Gla (Alpha-galactosidase) in Rattus norvegicus [D3ZJF9]

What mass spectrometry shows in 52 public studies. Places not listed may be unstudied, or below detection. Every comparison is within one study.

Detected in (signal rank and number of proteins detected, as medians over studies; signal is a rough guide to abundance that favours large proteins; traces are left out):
- intestinal fluid | rank 130 of 480 (1 study)
- urine | rank 350 of 1900 (1 study)
- bone marrow mesenchymal stromal cells | rank 830 of 7300 (1 study)
- Sertoli cells | rank 680 of 4400 (1 study)
- prostate | rank 760 of 3900 (1 study)
- R28 cells | rank 810 of 4200 (1 study)
- cultured neuronal cells | rank 1200 of 6300 (1 study)
- PC12 cells | rank 1100 of 3900 (1 study)
- thymus | rank 1200 of 3800 (1 study)
- trigeminal ganglion | rank 1300 of 4800 (1 study)
- cardiomyocyte-neuron co-culture | rank 970 of 2500 (1 study)
- INS-1E cells | rank 1600 of 6300 (2 studies, 1500 to 1600)
- NR8383 cells | rank 1600 of 6000 (1 study)
- kidney | rank 1900 of 7300 (3 studies, 1500 to 2700)
- neurointermediate lobe of pituitary | rank 2000 of 7400 (2 studies, 1700 to 2200)
- lung | rank 2100 of 7600 (2 studies, 1800 to 2300)
- INS-1 cells | rank 1700 of 5000 (1 study)
- atrial cardiomyocytes | rank 1700 of 4400 (1 study)
- frontal cortex | rank 2100 of 5800 (2 studies, 2000 to 2100)
- kidney tubules | rank 2200 of 5900 (1 study)
- cortical neurons | rank 1900 of 4700 (1 study)
- brain | rank 2200 of 5400 (2 studies, 1800 to 2500)
- ovary | rank 1500 of 2400 (1 study)
- oligodendrocyte precursor cells | rank 1800 of 3400 (1 study)
- submandibular gland | rank 2100 of 4700 (1 study)
- hippocampus | rank 2500 of 5600 (5 studies, 1800 to 3700)
- testis | rank 2500 of 5600 (1 study)
- spinal cord | rank 2900 of 6700 (2 studies, 2500 to 3300)
- liver | rank 2200 of 3900 (6 studies, 1500 to 2900)
- glomerulus | rank 2900 of 6200 (1 study)
- medial amygdala | rank 2600 of 4500 (1 study)
- spermatocytes | rank 2600 of 4300 (1 study)
- spermatids | rank 2600 of 4200 (1 study)
- cerebral cortex | rank 2600 of 3900 (1 study)
- cardiomyocytes | rank 3000 of 4700 (2 studies, 2700 to 3300)
- heart primordium | rank 3800 of 7200 (1 study)
- primitive heart tube | rank 4100 of 7100 (1 study)
- heart | rank 4100 of 6700 (1 study)

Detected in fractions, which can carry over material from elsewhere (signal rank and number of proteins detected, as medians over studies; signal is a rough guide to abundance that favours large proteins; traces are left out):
- INS-1E cells, membranes | rank 580 of 9300 (1 study)
- cultured neuronal cells, culture medium | rank 670 of 2900 (1 study)
- INS-1E cells, nucleus | rank 2200 of 9300 (1 study)
- frontal cortex, synaptosomes | rank 1900 of 6700 (1 study)

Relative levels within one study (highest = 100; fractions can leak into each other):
- kidney 100, lung 46, testis 44, skeletal muscle 13
- fractions of INS-1E cells: membranes 100, whole 30, nucleus 21, cytoplasm 4

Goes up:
- membrane-enriched fraction of rat L6 myoblast cell line differentiated into myotubes | 1 day of differentiation vs undifferentiated myoblasts | 1.5× (n=3)
- membrane-enriched fraction of rat L6 myoblast cell line differentiated into myotubes | 3 days of differentiation vs undifferentiated myoblasts | 2.6× (n=3)
- membrane-enriched fraction of rat L6 myoblast cell line differentiated into myotubes | 7-day myotubes vs undifferentiated myoblasts | 2.9× (n=3)
- primary cells from DMBA-induced mammary tumours of female Wistar rats, expanded in culture | 3D spheroid culture vs 2D monolayer culture | 2.1× (n=5)

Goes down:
- angiotumoroids of primary rat breast tumor cells co-cultured with adipose-derived microvascular fragments in low-attachment culture vs spheroids of primary rat breast tumor cells grown in low-attachment culture | angiotumoroid (tumor cells plus microvascular fragments) vs tumor cell spheroid | 1.6× (n=4)
- colonic epithelial cells isolated from male Wistar Munich rats | bile acid diet (1% w/w, 10 days) vs control diet | 1.6× (n=5)

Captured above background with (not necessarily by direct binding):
- streptavidin pull-downs of pacSph-labelled sphingolipid-protein complexes from Sgpl1-knockout rat Ins1E cells | UV crosslinking vs no UV, after pacSph labelling | 6.8× (n=4, technical repeats)

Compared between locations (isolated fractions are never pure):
- Rattus norvegicus INS-1E cells | cytoplasm vs total lysate | 9.1× lower (n=3)
- Rattus norvegicus INS-1E cells | membrane fraction vs total lysate | 2.6× higher (n=3)
- Rattus norvegicus INS-1E cells | nucleus vs total lysate | 1.5× lower (n=3)
- Rattus norvegicus | tubules vs glomeruli, after ex vivo perifusion | 2.1× higher (n=3)
- Rattus norvegicus | lung vs kidney | 2.3× lower (n=4)
- Rattus norvegicus | leg muscle vs kidney | 6.5× lower (n=4)
- Rattus norvegicus | testis vs kidney | 2.2× lower (n=4)